Title: Class I SAM-dependent methyltransferase (PA3335), Pseudomonas aeruginosa [Q9HYR0]

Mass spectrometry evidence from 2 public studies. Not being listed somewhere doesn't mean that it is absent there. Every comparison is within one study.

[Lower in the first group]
  oxaborole-resistant mutant 5 vs wild type [Pseudomonas aeruginosa cultured in LB medium to early stationary phase]: 2.1× (n=4)
  oxaborole-resistant mutant 11 vs wild type [Pseudomonas aeruginosa cultured in LB medium to early stationary phase]: 1.9× (n=4)

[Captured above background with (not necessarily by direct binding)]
  heme probe IW39 vs DMSO, cells grown in minimal medium [probe-labelled, biotin-enriched proteins from Pseudomonas aeruginosa PAO1 cells]: 2.8× (n=4)